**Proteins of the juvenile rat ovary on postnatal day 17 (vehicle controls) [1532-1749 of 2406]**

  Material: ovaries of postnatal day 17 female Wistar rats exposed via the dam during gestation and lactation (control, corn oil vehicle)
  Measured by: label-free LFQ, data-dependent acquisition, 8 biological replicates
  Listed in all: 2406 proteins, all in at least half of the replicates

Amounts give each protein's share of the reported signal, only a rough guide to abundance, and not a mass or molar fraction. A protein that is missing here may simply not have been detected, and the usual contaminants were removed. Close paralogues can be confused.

Ufl1 (E3 UFM1-protein ligase 1): 40 ppm, detected in 7 of 8; A2m (Alpha-2-macroglobulin): 40 ppm; Cmas (N-acylneuraminate cytidylyltransferase): 40 ppm; Tpm2 (Tropomyosin beta chain): 40 ppm; P3h3 (procollagen-proline 3-dioxygenase): 40 ppm; Csde1 (Cold shock domain-containing protein E1): 40 ppm; Twf1 (Twinfilin-1): 39 ppm; Klc1 (Kinesin light chain 1): 39 ppm; Gca (Grancalcin): 39 ppm; Rsl1d1 (Ribosomal L1 domain-containing protein 1): 39 ppm; Nudcd1 (NudC domain-containing protein 1): 39 ppm.
Sqstm1 (Sequestosome-1): 38 ppm; Uap1 (UDP-N-acetylglucosamine pyrophosphorylase 1): 38 ppm; Oga (Protein O-GlcNAcase): 38 ppm; Fubp3 (Far upstream element binding protein 3): 38 ppm; Mgst3 (Microsomal glutathione S-transferase 3): 38 ppm; Niban2 (Protein Niban 2): 38 ppm; Dr1 (Protein Dr1): 38 ppm; Rmdn2 (Regulator of microtubule dynamics protein 2): 38 ppm; Akap12 (A-kinase anchor protein 12): 38 ppm; Arl8b (ADP-ribosylation factor-like protein 8B): 38 ppm; Nploc4 (Nuclear protein localization protein 4 homolog): 38 ppm.
Ttc38 (Tetratricopeptide repeat protein 38): 38 ppm; Mapk14 (Mitogen-activated protein kinase 14): 38 ppm; Sub1 (Activated RNA polymerase II transcriptional coactivator p15): 38 ppm; Polr2c (DNA-directed RNA polymerase II subunit RPB3): 38 ppm; Ddx50 (RNA helicase): 38 ppm; Wdr82 (WD repeat-containing protein 82): 38 ppm; Cenpv (Centromere protein V): 38 ppm; Gbe1 (1,4-alpha-glucan branching enzyme): 38 ppm; Cnot1 (CCR4-NOT transcription complex, subunit 1): 37 ppm; Grpel1 (GrpE protein homolog 1, mitochondrial): 37 ppm; Dis3 (Exosome complex exonuclease RRP44): 37 ppm, detected in 7 of 8.
Enpp1 (Ectonucleotide pyrophosphatase/phosphodiesterase family member 1): 37 ppm; Pabpc4 (Polyadenylate-binding protein): 37 ppm; Kank2 (KN motif and ankyrin repeat domain-containing protein 2): 37 ppm; Cfap20 (Cilia- and flagella-associated protein 20): 37 ppm; Mfge8 (Lactadherin): 37 ppm; Lhpp (Phospholysine phosphohistidine inorganic pyrophosphate phosphatase): 37 ppm; Pycr3 (Pyrroline-5-carboxylate reductase 3): 37 ppm; Gpd1l (Glycerol-3-phosphate dehydrogenase): 36 ppm; Msn (Moesin): 36 ppm, detected in 5 of 8; Siae (Sialate O-acetylesterase): 36 ppm; Pqbp1 (Polyglutamine-binding protein 1): 36 ppm, detected in 7 of 8.
Lama2 (Laminin subunit alpha 2): 36 ppm; Ddah1 (N(G),N(G)-dimethylarginine dimethylaminohydrolase 1): 36 ppm; Eri3 (ERI1 exoribonuclease family member 3): 36 ppm, detected in 4 of 8; Zyx (Zyxin): 36 ppm; Ppic (Peptidyl-prolyl cis-trans isomerase): 36 ppm; Xdh (Xanthine dehydrogenase/oxidase): 36 ppm, detected in 7 of 8; Pus7 (Pseudouridylate synthase 7 homolog): 35 ppm; Cdc16 (CDC16 cell division cycle 16 homolog (S. cerevisiae)): 35 ppm; Sec24a (SEC24 homolog A, COPII coat complex component): 35 ppm; Cnn2 (Calponin): 35 ppm; Ptrh2: 35 ppm.
Tbc1d15 (TBC1 domain family, member 15): 35 ppm; P20767 (Ig lambda-2 chain C region): 35 ppm, detected in 7 of 8; Smarcd2 (SWI/SNF-related matrix-associated actin-dependent regulator of chromatin subfamily D member 2): 35 ppm; Lamp1 (Lysosome-associated membrane glycoprotein 1): 35 ppm; Cnpy4 (Canopy 4 homolog (Zebrafish)): 35 ppm; Bzw2 (eIF5-mimic protein 1): 35 ppm; Tomm22 (Mitochondrial import receptor subunit TOM22 homolog): 35 ppm; Lipa (Lysosomal acid lipase/cholesteryl ester hydrolase): 35 ppm, detected in 6 of 8; Ublcp1 (Ubiquitin-like domain-containing CTD phosphatase 1): 35 ppm; Spryd4 (SPRY domain-containing protein 4): 35 ppm; Aif1l (Allograft inflammatory factor 1-like): 35 ppm.
Pin4 (Peptidyl-prolyl cis-trans isomerase): 35 ppm; Ehd4 (EH-domain containing 4): 34 ppm; Pdp1 ([Pyruvate dehydrogenase [acetyl-transferring]]-phosphatase 1, mitochondrial): 34 ppm; Trappc8 (Trafficking protein particle complex subunit 8): 34 ppm; Pdcd5 (Programmed cell death protein 5): 34 ppm; Trip12 (E3 ubiquitin-protein ligase TRIP12): 34 ppm; Gar1 (H/ACA ribonucleoprotein complex subunit 1): 34 ppm; Pofut1 (GDP-fucose protein O-fucosyltransferase 1): 34 ppm; Tbca (Tubulin-specific chaperone A): 34 ppm; Gpx3 (Glutathione peroxidase 3): 34 ppm; Rbp4 (Retinol-binding protein 4): 34 ppm.
Ndrg3 (Protein NDRG3): 34 ppm; Tefm (Transcription elongation factor, mitochondrial): 34 ppm; Thoc6 (THO complex subunit 6 homolog): 34 ppm; Hyi (Hydroxypyruvate isomerase): 34 ppm; Arhgef1 (Rho guanine nucleotide exchange factor 1): 34 ppm, detected in 7 of 8; Coro1a (Coronin-1A): 34 ppm; Efl1 (Elongation factor-like GTPase 1): 34 ppm; Ubqln4 (Ubiquilin-4): 34 ppm; Usp10 (Ubiquitin carboxyl-terminal hydrolase 10): 34 ppm; Srpk1: 34 ppm; Npm2: 34 ppm.
Utp4 (U3 small nucleolar RNA-associated protein 4 homolog): 34 ppm; Sult1a1 (Sulfotransferase 1A1): 33 ppm, detected in 7 of 8; Eps15l1 (Epidermal growth factor receptor substrate 15-like 1): 33 ppm; Ppm1g (Protein phosphatase 1G): 33 ppm; Lxn (Latexin): 33 ppm; Atp6v1e1 (V-type proton ATPase subunit E 1): 33 ppm, detected in 6 of 8; Fut11 (GDP-fucose protein O-fucosyltransferase 4): 33 ppm; Snw1 (SNW domain-containing protein 1): 33 ppm; Naxd (ATP-dependent (S)-NAD(P)H-hydrate dehydratase): 33 ppm; Ybx2 (Y box binding protein 2): 33 ppm; Drg2: 33 ppm.
Sirt2 (NAD-dependent protein deacetylase sirtuin-2): 33 ppm; Dlg1 (Disks large homolog 1): 33 ppm; Casp7: 33 ppm; Huwe1: 33 ppm; Tmod3: 33 ppm; Oxsr1 (Serine/threonine-protein kinase OSR1): 33 ppm; Gss (Glutathione synthetase): 32 ppm; Naa50 (N-alpha-acetyltransferase 50): 32 ppm; Ncbp1 (Nuclear cap-binding protein subunit 1): 32 ppm; Gns (N-acetylglucosamine-6-sulfatase): 32 ppm, detected in 7 of 8; Arpc5 (Actin-related protein 2/3 complex subunit 5): 32 ppm.
Gnb4 (Guanine nucleotide-binding protein subunit beta-4): 32 ppm; Hsd17b11 (Estradiol 17-beta-dehydrogenase 11): 32 ppm; Ufd1 (Ubiquitin recognition factor in ER-associated degradation protein 1): 32 ppm; Cfl2 (Cofilin 2): 32 ppm; Lsm6 (U6 snRNA-associated Sm-like protein LSm6): 32 ppm; Impdh1 (Inosine-5'-monophosphate dehydrogenase 1): 32 ppm; Taf15: 32 ppm; Amh (Muellerian-inhibiting factor): 32 ppm; Ddx39a (ATP-dependent RNA helicase DDX39A): 32 ppm; Vasp (Vasodilator-stimulated phosphoprotein): 32 ppm; Gnpda1 (Glucosamine-6-phosphate isomerase): 32 ppm.
Plcg1 (1-phosphatidylinositol 4,5-bisphosphate phosphodiesterase gamma-1): 32 ppm; Zfr (Zinc finger RNA-binding protein): 32 ppm; Czib (CXXC motif containing zinc binding protein): 32 ppm; Gstz1 (Maleylacetoacetate isomerase): 31 ppm, detected in 7 of 8; Vrk1 (Serine/threonine-protein kinase VRK1): 31 ppm; Pold1 (DNA polymerase delta catalytic subunit): 31 ppm; Pdpr (Pyruvate dehydrogenase phosphatase regulatory subunit, mitochondrial): 31 ppm; Eif2b3 (Translation initiation factor eIF2B subunit gamma): 31 ppm; Dnaja3 (DnaJ heat shock protein family (Hsp40) member A3): 31 ppm; Smad5/Smad1 (Mothers against decapentaplegic homolog 5): 31 ppm; Eps15 (Epidermal growth factor receptor pathway substrate 15): 31 ppm.
Tpm4 (Tropomyosin alpha-4 chain): 31 ppm, detected in 7 of 8; Timm8a (Mitochondrial import inner membrane translocase subunit Tim8 A): 31 ppm; Gnl1 (Guanine nucleotide-binding protein-like 1): 31 ppm; Serpind1 (Heparin cofactor 2): 31 ppm; Slc25a13 (Electrogenic aspartate/glutamate antiporter SLC25A13, mitochondrial): 31 ppm; Col15a1 (Collagen alpha-1(XV) chain): 31 ppm; Psmb8 (Proteasome subunit beta type-8): 31 ppm; Aak1 (AP2-associated protein kinase 1): 31 ppm; Nt5c2 (Cytosolic purine 5'-nucleotidase): 31 ppm; Pigt (Phosphatidylinositol glycan anchor biosynthesis, class T): 31 ppm; Gstk1 (Glutathione S-transferase kappa 1): 30 ppm.
Aip (AH receptor-interacting protein): 30 ppm; Mrc1 (Macrophage mannose receptor 1): 30 ppm; Inpp1: 30 ppm; Ndufb6: 30 ppm; Timm44 (Mitochondrial import inner membrane translocase subunit TIM44): 30 ppm; Snx18 (Sorting nexin): 30 ppm; Pml (PML nuclear body scaffold): 30 ppm, detected in 7 of 8; Prpf6 (Pre-mRNA-processing factor 6): 30 ppm; Prxl2a (Peroxiredoxin-like 2A): 30 ppm; Ero1a (ERO1-like protein alpha): 30 ppm; Lsm4: 30 ppm.
Macf1 (Microtubule-actin cross-linking factor 1): 30 ppm; Dus3l (tRNA-dihydrouridine(47) synthase [NAD(P)(+)]-like): 30 ppm; Idh3g (Isocitrate dehydrogenase [NAD] subunit gamma 1, mitochondrial): 30 ppm; Pdlim7 (PDZ and LIM domain protein 7): 30 ppm; Stat6 (Signal transducer and activator of transcription): 30 ppm; Tbcb (Tubulin-folding cofactor B): 30 ppm; Ago2 (Protein argonaute-2): 29 ppm; Atad1 (Outer mitochondrial transmembrane helix translocase): 29 ppm; Mpi (Mannose-6-phosphate isomerase): 29 ppm; Pknox2 (PBX/knotted 1 homeobox 2): 29 ppm; Tapbp (TAP binding protein): 29 ppm.
Cstf3 (Cleavage stimulation factor subunit 3): 29 ppm; Ttc1 (Tetratricopeptide repeat protein 1): 29 ppm, detected in 7 of 8; Kyat1 (Kynurenine--oxoglutarate transaminase 1): 29 ppm; Pycr2 (Pyrroline-5-carboxylate reductase 2): 29 ppm; Mrps9: 29 ppm; Ro60 (RNA-binding protein RO60): 29 ppm; Qsox2 (Sulfhydryl oxidase): 29 ppm; Polr1b (DNA-directed RNA polymerase I subunit RPA2): 28 ppm, detected in 6 of 8; Ncln (BOS complex subunit NCLN): 28 ppm; Rbmx (RNA-binding motif protein, X chromosome): 28 ppm; Ccdc47 (PAT complex subunit CCDC47): 28 ppm.
Slc27a1 (Long-chain fatty acid transport protein 1): 28 ppm; Ndufa6 (NADH dehydrogenase [ubiquinone] 1 alpha subcomplex subunit 6): 28 ppm; Kng1 (Kininogen-1): 28 ppm; Thnsl2 (Threonine synthase-like 2): 28 ppm; Nup62 (Nuclear pore glycoprotein p62): 28 ppm, detected in 7 of 8; Abcd3 (ATP-binding cassette sub-family D member 3): 28 ppm; Mtch2 (Mitochondrial carrier homolog 2): 28 ppm; Tsg101 (Tumor susceptibility gene 101 protein): 28 ppm; Pon3 (Serum paraoxonase/lactonase 3): 28 ppm; Cdk9 (Cyclin-dependent kinase 9): 28 ppm; Dnajc8 (DnaJ homolog subfamily C member 8): 28 ppm, detected in 7 of 8.
Lsm14a (Lsm14a protein): 28 ppm, detected in 7 of 8; Myo1d (Unconventional myosin-Id): 27 ppm; Srp14 (Signal recognition particle 14 kDa protein): 27 ppm; Ppm1b (Protein phosphatase 1B): 27 ppm; L3hypdh: 27 ppm; Col3a1 (Collagen alpha-1(III) chain): 27 ppm; Ppp3r1 (Calcineurin subunit B type 1): 27 ppm; P4ha2: 27 ppm; Wdr77 (Methylosome protein WDR77): 27 ppm; Tmem263 (RGD1563325 protein): 27 ppm; Pigs (GPI-anchor transamidase component PIGS): 27 ppm, detected in 6 of 8.
Ints3 (Integrator complex subunit 3): 27 ppm; Irf2bpl (Probable E3 ubiquitin-protein ligase IRF2BPL): 27 ppm; Mrps18b (Small ribosomal subunit protein mS40): 27 ppm; Akt2 (RAC-beta serine/threonine-protein kinase): 27 ppm; Scfd2 (Sec1 family domain containing 2): 27 ppm, detected in 7 of 8; Dync1li2 (Cytoplasmic dynein 1 light intermediate chain 2): 27 ppm; Zfp207 (RCG33491, isoform CRA_b): 27 ppm; Mtr (Methionine synthase): 26 ppm; Pcca (Propionyl-CoA carboxylase alpha chain, mitochondrial): 26 ppm; Larp1 (La ribonucleoprotein 1, translational regulator): 26 ppm; Sec61b: 26 ppm.
Lama1 (Basement membrane-specific heparan sulfate proteoglycan core protein): 26 ppm; Mob4 (MOB-like protein phocein): 26 ppm, detected in 7 of 8; Ube2v2 (Ubiquitin-conjugating enzyme E2 variant 2): 26 ppm, detected in 6 of 8; Hmbs (Porphobilinogen deaminase): 26 ppm, detected in 6 of 8; Ilkap (Integrin-linked kinase-associated serine/threonine phosphatase 2C): 26 ppm; Cd34 (CD34 antigen isoform 2): 26 ppm; Pgrmc2 (Membrane-associated progesterone receptor component 2): 26 ppm; Cox7a2 (Cytochrome c oxidase subunit 7A2, mitochondrial): 26 ppm; Adh1 (Alcohol dehydrogenase 1): 26 ppm, detected in 7 of 8.